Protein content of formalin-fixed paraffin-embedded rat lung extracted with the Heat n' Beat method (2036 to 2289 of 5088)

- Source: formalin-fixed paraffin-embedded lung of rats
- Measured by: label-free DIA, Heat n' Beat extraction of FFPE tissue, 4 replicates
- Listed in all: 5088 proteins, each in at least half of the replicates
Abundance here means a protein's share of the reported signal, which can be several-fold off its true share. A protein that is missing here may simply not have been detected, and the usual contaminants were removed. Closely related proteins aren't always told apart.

| gene | protein name | abundance (ppm) | seen in |
| --- | --- | --- | --- |
| Eno2 | Gamma-enolase | 28 | 4/4 |
| Sec23ip | SEC23-interacting protein | 28 | 4/4 |
| Cmas | N-acylneuraminate cytidylyltransferase | 28 | 4/4 |
| Ppm1g | Protein phosphatase 1G | 28 | 4/4 |
| Prkg1 | cGMP-dependent protein kinase | 28 | 4/4 |
| Polr2a | DNA-directed RNA polymerase subunit | 28 | 4/4 |
| Smap1 | Small ArfGAP 1 | 28 | 4/4 |
| Gapvd1 | GTPase activating protein and VPS9 domains 1 | 28 | 4/4 |
| Myo1e | Unconventional myosin-Ie | 28 | 4/4 |
| Pfdn6 | Prefoldin subunit 6 | 28 | 4/4 |
| Pank2 |  | 28 | 3/4 |
| Phgdh | D-3-phosphoglycerate dehydrogenase | 28 | 4/4 |
| Snx18 | Sorting nexin | 28 | 4/4 |
| Herc4 | Probable E3 ubiquitin-protein ligase HERC4 | 28 | 4/4 |
| Ctps2 | CTP synthase 2 | 28 | 4/4 |
| Ndufa10 | NADH dehydrogenase [ubiquinone] 1 alpha subcomplex subunit 10, mitochondrial | 28 | 4/4 |
| Nenf | Neudesin | 28 | 4/4 |
| Tsc22d1 |  | 28 | 4/4 |
| Dnajb4 | DnaJ heat shock protein family (Hsp40) member B4 | 28 | 4/4 |
| Mmrn2 | Multimerin 2 | 28 | 4/4 |
| Nck1 | Cytoplasmic protein | 28 | 4/4 |
| Rap2b | Ras-related protein Rap-2b | 28 | 4/4 |
| Lima1 | LIM domain and actin-binding protein 1 | 28 | 4/4 |
| Stk10 | Serine/threonine-protein kinase 10 | 28 | 4/4 |
| Cyb5r1 | NADH-cytochrome b5 reductase 1 | 28 | 4/4 |
| Adsl | Adenylosuccinate lyase | 28 | 4/4 |
| Snx27 | Sorting nexin 27 | 28 | 4/4 |
| Grpel1 | GrpE protein homolog 1, mitochondrial | 28 | 4/4 |
| Pals1 | Protein PALS1 | 28 | 4/4 |
| Tfrc | Transferrin receptor protein 1 | 28 | 4/4 |
| Cacna2d1 | Calcium voltage-gated channel auxiliary subunit alpha2delta 1 | 28 | 4/4 |
| Lamtor3 | Ragulator complex protein LAMTOR3 | 28 | 4/4 |
| Pc |  | 28 | 4/4 |
| Vcpip1 | Deubiquitinating protein VCPIP1 | 28 | 4/4 |
| Ece1 | Endothelin-converting enzyme 1 | 28 | 4/4 |
| Sec24b | SEC24 homolog B, COPII coat complex component | 28 | 4/4 |
| Prpsap2 | Phosphoribosyl pyrophosphate synthase-associated protein 2 | 28 | 4/4 |
| Tbc1d15 | TBC1 domain family, member 15 | 28 | 4/4 |
| Cstf2 | Cleavage stimulation factor subunit 2 | 28 | 4/4 |
| Agfg1 | Arf-GAP domain and FG repeat-containing protein 1 | 28 | 4/4 |
| Lrpprc | Leucine-rich PPR motif-containing protein, mitochondrial | 28 | 4/4 |
| Fahd2a | Oxaloacetate tautomerase FAHD2A, mitochondrial | 28 | 4/4 |
| Ergic1 | Endoplasmic reticulum-Golgi intermediate compartment protein | 28 | 4/4 |
| Tbcd | Tubulin-specific chaperone D | 27 | 4/4 |
| Ccs | Superoxide dismutase copper chaperone | 27 | 4/4 |
| Yap1 | Yes1 associated transcriptional regulator | 27 | 4/4 |
| Hyi | Putative hydroxypyruvate isomerase | 27 | 4/4 |
| Gphn | Gephyrin | 27 | 4/4 |
| Pkn1 | Serine/threonine-protein kinase N1 | 27 | 4/4 |
| Psmb8 | Proteasome subunit beta type-8 | 27 | 4/4 |
| Efnb1 | Ephrin-B1 | 27 | 4/4 |
| Hook3 | Protein Hook homolog 3 | 27 | 4/4 |
| Fam151a | Protein FAM151A | 27 | 4/4 |
| Chmp2b | Charged multivesicular body protein 2B | 27 | 4/4 |
| Nhlrc2 | NHL repeat-containing protein 2 | 27 | 4/4 |
| Tacstd2 | Tumor-associated calcium signal transducer 2 | 27 | 4/4 |
| Gatd1 | Glutamine amidotransferase-like class 1 domain-containing protein 1 | 27 | 4/4 |
| Ttll12 | Tubulin tyrosine ligase like 12 | 27 | 4/4 |
| Mgll | Monoglyceride lipase | 27 | 4/4 |
| Eppk1 | Epiplakin 1 | 27 | 4/4 |
| Nt5c2 | Cytosolic purine 5'-nucleotidase | 27 | 4/4 |
| Sae1 | SUMO-activating enzyme subunit 1 | 27 | 4/4 |
| Nudcd2 | NudC domain-containing protein 2 | 27 | 4/4 |
| Sltm | SAFB-like transcription modulator | 27 | 4/4 |
| Ppial4g | Peptidyl-prolyl cis-trans isomerase | 27 | 4/4 |
| Rcn2 | Reticulocalbin 2 | 27 | 4/4 |
| Ctnna2 | Catenin alpha-2 | 27 | 2/4 |
| Acsl5 | Long-chain-fatty-acid--CoA ligase | 27 | 4/4 |
| Ndufc2 |  | 27 | 4/4 |
| Smad2 | Mothers against decapentaplegic homolog 2 | 27 | 4/4 |
| Slmap | Sarcolemmal membrane-associated protein | 27 | 4/4 |
| Alg5 | Dolichyl-phosphate beta-glucosyltransferase | 27 | 4/4 |
| Tcerg1 | Transcription elongation regulator 1 | 27 | 4/4 |
| Farp1 | FERM, ARHGEF and pleckstrin domain-containing protein 1 | 27 | 4/4 |
| Emb | Embigin | 27 | 4/4 |
| Czib | CXXC motif containing zinc binding protein | 27 | 4/4 |
| Tmx4 | Thioredoxin-related transmembrane protein 4 | 27 | 4/4 |
| Bst1 | ADP-ribosyl cyclase/cyclic ADP-ribose hydrolase 2 | 27 | 4/4 |
| Ipo9 | Importin 9 | 27 | 4/4 |
| Ap2s1 | AP-2 complex subunit sigma | 27 | 4/4 |
| ENSRNOG00000064589 | Ig-like domain-containing protein | 27 | 4/4 |
| Azgp1 | Zinc-alpha-2-glycoprotein | 27 | 4/4 |
| Col2a1 | Collagen alpha-1(II) chain | 27 | 4/4 |
| Tp53rka | non-specific serine/threonine protein kinase | 27 | 4/4 |
| Rnps1 | RNA-binding protein with serine-rich domain 1 | 27 | 4/4 |
| Elane | Elastase, neutrophil expressed | 27 | 4/4 |
| Eps15l1 | Epidermal growth factor receptor substrate 15-like 1 | 27 | 4/4 |
| Agr2 | Anterior gradient 2, protein disulphide isomerase family member | 27 | 4/4 |
| Ptprc | Receptor-type tyrosine-protein phosphatase C | 27 | 4/4 |
| Prpf4 | U4/U6 small nuclear ribonucleoprotein Prp4 | 27 | 4/4 |
| Smarca5 | SWI/SNF related, matrix associated, actin dependent regulator of chromatin, subfamily a, member 5 | 27 | 4/4 |
| Fam114a1 | Family with sequence similarity 114, member A1 | 27 | 4/4 |
| Ermp1 | Endoplasmic reticulum metallopeptidase 1 | 27 | 4/4 |
| Ctla2a | Cytotoxic T lymphocyte-associated protein 2 alpha | 27 | 4/4 |
| Gsk3b | Glycogen synthase kinase-3 beta | 27 | 4/4 |
| Dkc1 | H/ACA ribonucleoprotein complex subunit DKC1 | 27 | 4/4 |
| Pter | N-acetyltaurine hydrolase | 27 | 4/4 |
| Cd1d | Antigen-presenting glycoprotein CD1d | 27 | 4/4 |
| Mcm5 | DNA replication licensing factor MCM5 | 27 | 4/4 |
| Polr2b | DNA-directed RNA polymerase subunit beta | 27 | 4/4 |
| Ckap5 | Cytoskeleton-associated protein 5 | 27 | 4/4 |
| Thumpd1 | THUMP domain-containing protein 1 | 26 | 4/4 |
| Csnk2a1 | Casein kinase II subunit alpha | 26 | 4/4 |
| Apob |  | 26 | 4/4 |
| Klc1 | Kinesin light chain 1 | 26 | 4/4 |
| Praf2 | PRA1 family protein | 26 | 4/4 |
| Ccdc47 | PAT complex subunit CCDC47 | 26 | 4/4 |
| Ccar1 | Cell division cycle and apoptosis regulator protein 1 | 26 | 4/4 |
| Nagk | N-acetyl-D-glucosamine kinase | 26 | 4/4 |
| Nostrin | Nostrin | 26 | 4/4 |
| Vps4a | vesicle-fusing ATPase | 26 | 4/4 |
| Plek | Pleckstrin | 26 | 4/4 |
| Cops2 | COP9 signalosome complex subunit 2 | 26 | 4/4 |
| Acsl4 | Long-chain-fatty-acid--CoA ligase 4 | 26 | 4/4 |
| Csrp3 | Cysteine and glycine-rich protein 3 | 26 | 4/4 |
| Dctn6 | Dynactin subunit 6 | 26 | 4/4 |
| Capn5 | Calpain-5 | 26 | 4/4 |
| Ppp5c | Serine/threonine-protein phosphatase 5 | 26 | 4/4 |
| Afg3l2 |  | 26 | 4/4 |
| Srgap2 | SLIT-ROBO Rho GTPase-activating protein 2 | 26 | 4/4 |
| Ddx25 | ATP-dependent RNA helicase DDX25 | 26 | 4/4 |
| Pard6b | Par-6 family cell polarity regulator beta | 26 | 4/4 |
| Stxbp1 | Syntaxin-binding protein 1 | 26 | 4/4 |
| Naxd | ATP-dependent (S)-NAD(P)H-hydrate dehydratase | 26 | 4/4 |
| Kpna6 | Importin subunit alpha | 26 | 4/4 |
| Prxl2a | Peroxiredoxin-like 2A | 26 | 4/4 |
| Lrrc34 | Leucine-rich repeat-containing protein 34 | 26 | 3/4 |
| Basp1 | Brain abundant, membrane attached signal protein 1 | 26 | 4/4 |
| Ppp6r3 | Protein phosphatase 6, regulatory subunit 3 | 26 | 4/4 |
| Luc7l3 | Luc7-like protein | 26 | 4/4 |
| Plod3 | Multifunctional procollagen lysine hydroxylase and glycosyltransferase LH3 | 26 | 4/4 |
| Psmg2 |  | 26 | 4/4 |
| Inf2 | Inverted formin-2 | 26 | 4/4 |
| Cops7a | COP9 signalosome subunit 7A | 26 | 4/4 |
| Dpy30 | Protein dpy-30 homolog | 26 | 4/4 |
| Pspc1 | Paraspeckle component 1 | 26 | 4/4 |
| Ndufa2 |  | 26 | 4/4 |
| Cpm |  | 26 | 4/4 |
| Oplah | 5-oxoprolinase (ATP-hydrolysing) | 26 | 4/4 |
| Hspa12a | Heat shock 70 kDa protein 12A | 26 | 4/4 |
| Mcu |  | 26 | 4/4 |
| Parp1 | Poly [ADP-ribose] polymerase 1 | 26 | 4/4 |
| Ufd1 | Ubiquitin recognition factor in ER-associated degradation protein 1 | 26 | 4/4 |
| Linc00176 | Pre-mRNA-processing factor 6 | 26 | 4/4 |
| Fbxw5 | F-box/WD repeat-containing protein 5 | 26 | 4/4 |
| Cryz | Quinone oxidoreductase | 26 | 4/4 |
| Rbmx | RNA-binding motif protein, X chromosome | 26 | 4/4 |
| Cdc5l | Cell division cycle 5-like protein | 26 | 4/4 |
| Rap2a |  | 26 | 4/4 |
| Tacc3 | Transforming, acidic coiled-coil containing protein 3 | 26 | 4/4 |
| Ddx23 | RNA helicase | 26 | 4/4 |
| Ssbp1 | Single-stranded DNA-binding protein, mitochondrial | 26 | 4/4 |
| Smtn | Smoothelin | 26 | 4/4 |
| Babam2 | BRISC and BRCA1-A complex member 2 | 26 | 4/4 |
| Scrib | Protein scribble homolog | 26 | 4/4 |
| Itgav | Integrin subunit alpha V | 26 | 4/4 |
| Ero1a | ERO1-like protein alpha | 26 | 4/4 |
| Nploc4 | Nuclear protein localization protein 4 homolog | 26 | 4/4 |
| Prpf3 | Pre-mRNA processing factor 3 | 26 | 4/4 |
| Asns | Asparagine synthetase [glutamine-hydrolyzing] | 26 | 4/4 |
| Cpb2 | Carboxypeptidase B2 | 26 | 4/4 |
| Hdgfl2 | Hepatoma-derived growth factor-related protein 2 | 26 | 4/4 |
| Tmem184a | Transmembrane protein 184A | 26 | 4/4 |
| Wasl | Actin nucleation-promoting factor WASL | 26 | 4/4 |
| Tprkb | EKC/KEOPS complex subunit TPRKB | 26 | 4/4 |
| Poglut3 | Protein O-glucosyltransferase 3 | 26 | 4/4 |
| Pfn3 | Profilin-3 | 26 | 4/4 |
| Lamp3 | Lysosome-associated membrane glycoprotein 3 | 26 | 4/4 |
| Prps1 | Ribose-phosphate pyrophosphokinase 1 | 25 | 4/4 |
| Rig1 | RNA helicase | 25 | 4/4 |
| Lsm12 | LSM12 homolog | 25 | 4/4 |
| Ykt6 | Synaptobrevin homolog YKT6 | 25 | 4/4 |
| Tmem30a | Cell cycle control protein | 25 | 4/4 |
| Sh3glb2 |  | 25 | 4/4 |
| Ssrp1 | FACT complex subunit SSRP1 | 25 | 4/4 |
| Pfkm | ATP-dependent 6-phosphofructokinase | 25 | 4/4 |
| Cyria |  | 25 | 4/4 |
| Stub1 | E3 ubiquitin-protein ligase CHIP | 25 | 4/4 |
| Ap3b1 | AP-3 complex subunit beta | 25 | 4/4 |
| Kif2a | Kinesin-like protein KIF2A | 25 | 4/4 |
| Cmc1 | C-x(9)-C motif containing 1 | 25 | 4/4 |
| Pcnp | PEST proteolytic signal-containing nuclear protein | 25 | 4/4 |
| Bin2 | Bridging integrator 2 | 25 | 4/4 |
| Gpt | Alanine aminotransferase 1 | 25 | 4/4 |
| Ubap2l | Ubiquitin associated protein 2-like | 25 | 4/4 |
| Bola1 | BolA-like protein 1 | 25 | 4/4 |
| Me1 | Malic enzyme | 25 | 4/4 |
| Unc45a | Protein unc-45 homolog A | 25 | 4/4 |
| Umps |  | 25 | 4/4 |
| Wdr82 |  | 25 | 4/4 |
| Ppp2r5a | Serine/threonine-protein phosphatase 2A 56 kDa regulatory subunit | 25 | 4/4 |
| Ndufv3 | NADH:ubiquinone oxidoreductase subunit V3 | 25 | 4/4 |
| Gpc4 | Glypican 4 | 25 | 4/4 |
| Cfhr1 | Complement factor H-related 1 | 25 | 4/4 |
| Dbn1 | Drebrin | 25 | 4/4 |
| Dnase2 | Deoxyribonuclease-2-alpha | 25 | 4/4 |
| Ciapin1 | Anamorsin | 25 | 4/4 |
| Pitpnb | Phosphatidylinositol transfer protein beta isoform | 25 | 4/4 |
| Cd81 | Tetraspanin | 25 | 4/4 |
| Abca8a | ATP-binding cassette, subfamily A (ABC1), member 8a | 25 | 4/4 |
| App | Amyloid-beta precursor protein | 25 | 4/4 |
| Atxn10 | Ataxin-10 | 25 | 4/4 |
| Pacsin3 | Protein kinase C and casein kinase substrate in neurons 3 | 25 | 4/4 |
| Tor1aip1 | Torsin-1A-interacting protein 1 | 25 | 4/4 |
| Ddx43 | RNA helicase | 25 | 2/4 |
| Eif4e | Eukaryotic translation initiation factor 4E | 25 | 4/4 |
| Atg3 | Ubiquitin-like-conjugating enzyme ATG3 | 25 | 4/4 |
| Ndrg1 | Protein NDRG1 | 25 | 4/4 |
| H6pd |  | 25 | 4/4 |
| Fmnl1 | Formin-like 1 | 25 | 4/4 |
| Arf6 | ADP-ribosylation factor 6 | 25 | 4/4 |
| Ap3d1 | AP-3 complex subunit delta-1 | 25 | 4/4 |
| Hpgd | 15-hydroxyprostaglandin dehydrogenase [NAD(+)] | 25 | 4/4 |
| Adipoq |  | 25 | 4/4 |
| Plcg1 | 1-phosphatidylinositol 4,5-bisphosphate phosphodiesterase gamma | 25 | 4/4 |
| Sf3b6 | Splicing factor 3B subunit 6 | 25 | 4/4 |
| Bphl | Biphenyl hydrolase like | 25 | 4/4 |
| Mcm3 | DNA replication licensing factor MCM3 | 25 | 4/4 |
| Gmppa | Mannose-1-phosphate guanylyltransferase regulatory subunit alpha | 25 | 4/4 |
| Psma7 | Proteasome subunit alpha type | 25 | 4/4 |
| Dnaja3 | DnaJ homolog subfamily A member 3, mitochondrial | 25 | 4/4 |
| Exoc4 | Exocyst complex component 4 | 25 | 4/4 |
| Uba6 | Ubiquitin-like modifier-activating enzyme 6 | 25 | 4/4 |
| Lsm4 |  | 25 | 4/4 |
| Prpf40a | Pre-mRNA-processing factor 40 homolog A | 24 | 4/4 |
| Retreg3 | Fam134c protein | 24 | 4/4 |
| Eloc | Elongin-C | 24 | 4/4 |
| Anks1a | Ankyrin repeat and sterile alpha motif domain containing 1A | 24 | 4/4 |
| Rsl1d1 |  | 24 | 4/4 |
| Clip1 | CAP-GLY domain containing linker protein 1 | 24 | 4/4 |
| Ppp1r9b | Neurabin-2 | 24 | 4/4 |
| Nup98 | Nuclear pore complex protein Nup98-Nup96 | 24 | 4/4 |
| Mxra8 | Matrix remodeling-associated protein 8 | 24 | 4/4 |
| Cdipt | CDP-diacylglycerol--inositol 3-phosphatidyltransferase | 24 | 4/4 |
| Sec63 |  | 24 | 4/4 |
| Rabep2 | Rab GTPase-binding effector protein 2 | 24 | 4/4 |
| Ampd3 | AMP deaminase | 24 | 4/4 |
| Pacs1 | Phosphofurin acidic cluster sorting protein 1 | 24 | 4/4 |
| Aarsd1 | Alanyl-tRNA editing protein Aarsd1 | 24 | 4/4 |
| Abcb10 | ATP-binding cassette sub-family B member 10, mitochondrial | 24 | 4/4 |
| Epm2aip1 | EPM2A interacting protein 1 | 24 | 4/4 |
| Klc2 | Kinesin light chain | 24 | 4/4 |
| Lcmt1 | [phosphatase 2A protein]-leucine-carboxy methyltransferase | 24 | 4/4 |
| Limd2 | LIM domain-containing protein 2 | 24 | 4/4 |
| Gstm5 | Glutathione S-transferase Mu 5 | 24 | 4/4 |
| ENSRNOG00000062762 |  | 24 | 4/4 |
| Synj2bp | Synaptojanin-2-binding protein | 24 | 4/4 |
| Smu1 | WD40 repeat-containing protein SMU1 | 24 | 4/4 |
| Cd93 | Complement component C1q receptor | 24 | 4/4 |
| Hsd17b12 | Very-long-chain 3-oxoacyl-CoA reductase | 24 | 4/4 |
| Gstm7 | Glutathione S-transferase Mu 7 | 24 | 4/4 |
| Rbms1 | RNA-binding motif, single-stranded-interacting protein 1 | 24 | 4/4 |
| Ago2 | Protein argonaute-2 | 24 | 4/4 |
| Acot6 |  | 24 | 4/4 |